Title: At3g06950 (tRNA pseudouridine synthase) in Arabidopsis thaliana [AT3G06950]

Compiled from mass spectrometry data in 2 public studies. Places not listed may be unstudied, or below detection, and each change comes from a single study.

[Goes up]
carbon starvation vs control with carbon, in atg5 knockout — Arabidopsis thaliana plants — 3.2-fold (n=4)
carbon starvation vs control with carbon, in atg8 nine-gene mutant — Arabidopsis thaliana plants — 3.2-fold (n=4)

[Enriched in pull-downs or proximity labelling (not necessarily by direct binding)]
YFP-RH3 pull-down vs untransformed control, Pst DC3000 hrcC- inoculated — anti-GFP pull-downs from leaves of adult Arabidopsis thaliana plants inoculated with Pseudomonas syringae pv. tomato DC3000 hrcC- — quantified only in RH3 hrcC- (n=3)